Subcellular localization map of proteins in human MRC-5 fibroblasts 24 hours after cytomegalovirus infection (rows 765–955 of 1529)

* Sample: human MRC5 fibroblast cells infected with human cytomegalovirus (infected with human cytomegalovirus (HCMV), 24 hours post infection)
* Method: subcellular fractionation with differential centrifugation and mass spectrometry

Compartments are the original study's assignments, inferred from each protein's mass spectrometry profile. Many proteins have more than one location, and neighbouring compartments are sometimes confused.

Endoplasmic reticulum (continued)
gene,description,note
TMED9,Transmembrane emp24 domain-containing protein 9,
TMEM109,Voltage-gated monoatomic cation channel TMEM109,
TMEM175,Endosomal/lysosomal proton channel TMEM175,UniProt's location: endosome membrane and lysosome
TMEM181,Transmembrane protein 181,
TMEM205,Transmembrane protein 205,
TMEM214,Transmembrane protein 214,
TMEM259,Membralin,
TMEM33,Transmembrane protein 33,
TMEM41A,Transmembrane protein 41A,
TMEM43,Transmembrane protein 43,
TMTC3,Protein O-mannosyl-transferase TMTC3,
TMX1,Thioredoxin-related transmembrane protein 1,
TMX2,Thioredoxin-related transmembrane protein 2,
TMX3,Protein disulfide-isomerase TMX3,
TMX4,Thioredoxin-related transmembrane protein 4,
TOR1A,Torsin-1A,
TOR1AIP1,Torsin-1A-interacting protein 1,UniProt's location: nucleus
TOR1AIP2,Torsin-1A-interacting protein 2,
TOR1B,Torsin-1B,
TOR4A,Torsin-4A,
TRAM1,Translocating chain-associated membrane protein 1,
TRAM2,Translocating chain-associated membrane protein 2,
TRPV2,Transient receptor potential cation channel subfamily V member 2,UniProt's location: cell membrane and cytoplasm
TUSC3,Dolichyl-diphosphooligosaccharide--protein glycosyltransferase subunit TUSC3,
TWSG1,Twisted gastrulation protein homolog 1,UniProt's location: secreted
TXNDC12,Thioredoxin domain-containing protein 12,
TXNDC5,Thioredoxin domain-containing protein 5,
UGGT1,UDP-glucose:glycoprotein glucosyltransferase 1,
UGGT2,UDP-glucose:glycoprotein glucosyltransferase 2,
ULBP2,UL16-binding protein 2,
VKORC1,Vitamin K epoxide reductase complex subunit 1,
VKORC1L1,Vitamin K epoxide reductase complex subunit 1-like protein 1,
WFS1,Wolframin,
WNT5A,Protein Wnt-5a,UniProt's location: secreted and extracellular space
YIF1B,Protein YIF1B,
ZMPSTE24,CAAX prenyl protease 1 homolog,

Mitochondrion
gene name,protein name,note
AARS2,"Alanine--tRNA ligase, mitochondrial",
AASS,"Alpha-aminoadipic semialdehyde synthase, mitochondrial",
ABCB7,"Iron-sulfur clusters transporter ABCB7, mitochondrial",
ABHD10,"Palmitoyl-protein thioesterase ABHD10, mitochondrial",
ACAA2,"3-ketoacyl-CoA thiolase, mitochondrial",
ACAD8,"Isobutyryl-CoA dehydrogenase, mitochondrial",
ACAD9,"Complex I assembly factor ACAD9, mitochondrial",
ACADM,"Medium-chain specific acyl-CoA dehydrogenase, mitochondrial",
ACADSB,"Short/branched chain specific acyl-CoA dehydrogenase, mitochondrial",
ACADVL,"Very long-chain specific acyl-CoA dehydrogenase, mitochondrial",
ACAT1,"Acetyl-CoA acetyltransferase, mitochondrial",
ACOT13,Acyl-coenzyme A thioesterase 13,
ACOT9,"Acyl-coenzyme A thioesterase 9, mitochondrial",
ACSF2,"Medium-chain acyl-CoA ligase ACSF2, mitochondrial",
AFG3L2,Mitochondrial inner membrane m-AAA protease component AFG3L2,
AGK,"Acylglycerol kinase, mitochondrial",
AGPAT5,1-acyl-sn-glycerol-3-phosphate acyltransferase epsilon,
AIFM1,"Apoptosis-inducing factor 1, mitochondrial",
AK2,"Adenylate kinase 2, mitochondrial",
AK3,"GTP:AMP phosphotransferase AK3, mitochondrial",
ALAS1,"5-aminolevulinate synthase, non-specific, mitochondrial",
ALDH18A1,Delta-1-pyrroline-5-carboxylate synthase,
ALDH1B1,"Aldehyde dehydrogenase X, mitochondrial",
ALDH1L2,Mitochondrial 10-formyltetrahydrofolate dehydrogenase,
ALDH2,"Aldehyde dehydrogenase, mitochondrial",
ALDH4A1,"Delta-1-pyrroline-5-carboxylate dehydrogenase, mitochondrial",
ALDH6A1,"Methylmalonate-semialdehyde/malonate-semialdehyde dehydrogenase [acylating], mitochondrial",
ALDH7A1,Alpha-aminoadipic semialdehyde dehydrogenase,
ALDH9A1,4-trimethylaminobutyraldehyde dehydrogenase,UniProt's location: cytoplasm and cytosol
APOOL,MICOS complex subunit MIC27,
ARMCX3,Armadillo repeat-containing X-linked protein 3,
ATAD3A,ATPase family AAA domain-containing protein 3A,
ATP5F1A,"ATP synthase F(1) complex subunit alpha, mitochondrial",
ATP5F1C,"ATP synthase F(1) complex subunit gamma, mitochondrial",
ATP5F1D,"ATP synthase F(1) complex subunit delta, mitochondrial",
ATP5F1E,"ATP synthase F(1) complex subunit epsilon, mitochondrial",
ATP5IF1,"ATPase inhibitor, mitochondrial",
ATP5ME,"ATP synthase F(0) complex subunit e, mitochondrial",
ATP5MG,"ATP synthase F(0) complex subunit g, mitochondrial",
ATP5PB,"ATP synthase peripheral stalk subunit b, mitochondrial",
ATP5PD,"ATP synthase peripheral stalk subunit d, mitochondrial",
BAX,Apoptosis regulator BAX,
BCKDHA,"2-oxoisovalerate dehydrogenase subunit alpha, mitochondrial",
BCKDHB,"2-oxoisovalerate dehydrogenase subunit beta, mitochondrial",
BCS1L,Mitochondrial chaperone BCS1,
BID,BH3-interacting domain death agonist,
BOLA3,BolA-like protein 3,
BPHL,Serine hydrolase BPHL,
C1QBP,"Complement component 1 Q subcomponent-binding protein, mitochondrial",
CARS2,"Probable cysteine--tRNA ligase, mitochondrial",
CCDC50,Coiled-coil domain-containing protein 50,UniProt's location: cytoplasm
CCDC51,Mitochondrial potassium channel,
CCDC90B,"Coiled-coil domain-containing protein 90B, mitochondrial",
CHCHD2,Coiled-coil-helix-coiled-coil-helix domain-containing protein 2,
CHCHD3,MICOS complex subunit MIC19,
CHCHD4,Mitochondrial intermembrane space import and assembly protein 40,
CHCHD6,MICOS complex subunit MIC25,
CISD1,CDGSH iron-sulfur domain-containing protein 1,
CKAP5,Cytoskeleton-associated protein 5,UniProt's location: cytoplasm and cytoskeleton
CLPB,Mitochondrial disaggregase,
CLPP,"ATP-dependent Clp protease proteolytic subunit, mitochondrial",
CLPX,"ATP-dependent clpX-like chaperone, mitochondrial",
CMC2,COX assembly mitochondrial protein 2 homolog,
COA4,"Cytochrome c oxidase assembly factor 4 homolog, mitochondrial",
COA6,Cytochrome c oxidase assembly factor 6 homolog,
COA7,Cytochrome c oxidase assembly factor 7,
COQ8B,"Atypical kinase COQ8B, mitochondrial",
COQ9,"Ubiquinone biosynthesis protein COQ9, mitochondrial",
CORO7,Coronin-7,UniProt's location: Golgi and cytoplasmic vesicle
COX15,Heme A synthase COX15,
COX5A,"Cytochrome c oxidase subunit 5A, mitochondrial",
COX5B,"Cytochrome c oxidase subunit 5B, mitochondrial",
COX6B1,Cytochrome c oxidase subunit 6B1,
COX6C,Cytochrome c oxidase subunit 6C,
COX7A2,"Cytochrome c oxidase subunit 7A2, mitochondrial",
COX7A2L,"Cytochrome c oxidase subunit 7A2-like, mitochondrial",
COX7B,"Cytochrome c oxidase subunit 7B, mitochondrial",
COX7C,"Cytochrome c oxidase subunit 7C, mitochondrial",
CPOX,"Oxygen-dependent coproporphyrinogen-III oxidase, mitochondrial",
CPT2,"Carnitine O-palmitoyltransferase 2, mitochondrial",
CRAT,Carnitine O-acetyltransferase,
CRYZ,Quinone oxidoreductase,UniProt's location: cytoplasm
CS,"Citrate synthase, mitochondrial",
CYC1,"Cytochrome c1, heme protein, mitochondrial",
CYCS,Cytochrome c,
DAP3,Small ribosomal subunit protein mS29,
DAPK3,Death-associated protein kinase 3,UniProt's location: nucleus and pml body
DARS2,"Aspartate--tRNA ligase, mitochondrial",
DBT,"Lipoamide acyltransferase component of branched-chain alpha-keto acid dehydrogenase complex, mitochondrial",
DCXR,L-xylulose reductase,UniProt's location: membrane
DECR1,"2,4-dienoyl-CoA reductase [(3E)-enoyl-CoA-producing], mitochondrial",
DHODH,"Dihydroorotate dehydrogenase (quinone), mitochondrial",
DHX30,ATP-dependent RNA helicase DHX30,
DLAT,"Dihydrolipoyllysine-residue acetyltransferase component of pyruvate dehydrogenase complex, mitochondrial",
DLD,"Dihydrolipoyl dehydrogenase, mitochondrial",
DLST,"Dihydrolipoyllysine-residue succinyltransferase component of 2-oxoglutarate dehydrogenase complex, mitochondrial",
DNAJC11,DnaJ homolog subfamily C member 11,
DNAJC15,DnaJ homolog subfamily C member 15,
DNAJC19,Mitochondrial import inner membrane translocase subunit TIM14,
DNLZ,DNL-type zinc finger protein,
DUT,"Deoxyuridine 5'-triphosphate nucleotidohydrolase, mitochondrial",
EARS2,"Nondiscriminating glutamyl-tRNA synthetase EARS2, mitochondrial",
ECHS1,"Enoyl-CoA hydratase, mitochondrial",
ECI1,"Enoyl-CoA delta isomerase 1, mitochondrial",
ELAC2,Zinc phosphodiesterase ELAC protein 2,
ENDOG,"Endonuclease G, mitochondrial",
ETFB,Electron transfer flavoprotein subunit beta,
ETFDH,"Electron transfer flavoprotein-ubiquinone oxidoreductase, mitochondrial",
ETHE1,"Persulfide dioxygenase ETHE1, mitochondrial",
FAHD1,"Oxaloacetate tautomerase FAHD1, mitochondrial",
FAHD2B,"Oxaloacetate tautomerase FAHD2B, mitochondrial",
FAM136A,Protein FAM136A,
FAM162A,Protein FAM162A,
FAM210B,"Protein FAM210B, mitochondrial",
FASTKD2,"FAST kinase domain-containing protein 2, mitochondrial",
FASTKD5,"FAST kinase domain-containing protein 5, mitochondrial",
FDX1,"Adrenodoxin, mitochondrial",
FDXR,"NADPH:adrenodoxin oxidoreductase, mitochondrial",
FECH,"Ferrochelatase, mitochondrial",
FH,"Fumarate hydratase, mitochondrial",
FXN,"Frataxin, mitochondrial",
GADD45GIP1,Large ribosomal subunit protein mL64,
GARS1,Glycine--tRNA ligase,
GATB,"Glutamyl-tRNA(Gln) amidotransferase subunit B, mitochondrial",
GATD3,"Glutamine amidotransferase-like class 1 domain-containing protein 3, mitochondrial",
GCDH,"Glutaryl-CoA dehydrogenase, mitochondrial",
GCSH,"Glycine cleavage system H protein, mitochondrial",
GFM2,"Ribosome-releasing factor 2, mitochondrial",
GHITM,Growth hormone-inducible transmembrane protein,
GK,Glycerol kinase,
GLRX5,"Glutaredoxin-related protein 5, mitochondrial",
GOT2,"Aspartate aminotransferase, mitochondrial",
GPD2,"Glycerol-3-phosphate dehydrogenase, mitochondrial",
GPT2,Alanine aminotransferase 2,
GPX1,Glutathione peroxidase 1,
GRHPR,Glyoxylate reductase/hydroxypyruvate reductase,
GRPEL1,"GrpE protein homolog 1, mitochondrial",
GTPBP10,GTP-binding protein 10,UniProt's location: nucleus and nucleolus
GUF1,"Translation factor GUF1, mitochondrial",
GUK1,Guanylate kinase,
HADH,"Hydroxyacyl-coenzyme A dehydrogenase, mitochondrial",
HADHA,"Trifunctional enzyme subunit alpha, mitochondrial",
HADHB,"Trifunctional enzyme subunit beta, mitochondrial",
HARS2,"Histidine--tRNA ligase, mitochondrial",
HCCS,Holocytochrome c-type synthase,
HIBCH,"3-hydroxyisobutyryl-CoA hydrolase, mitochondrial",
HINT2,Adenosine 5'-monophosphoramidase HINT2,
HSD17B10,3-hydroxyacyl-CoA dehydrogenase type-2,
HSPA9,"Stress-70 protein, mitochondrial",
IARS2,"Isoleucine--tRNA ligase, mitochondrial",
IDH2,"Isocitrate dehydrogenase [NADP], mitochondrial",
IDH3A,"Isocitrate dehydrogenase [NAD] subunit alpha, mitochondrial",
IDH3G,"Isocitrate dehydrogenase [NAD] subunit gamma, mitochondrial",
IPO5,Importin-5,UniProt's location: cytoplasm and nucleus
ISCU,Iron-sulfur cluster assembly enzyme ISCU,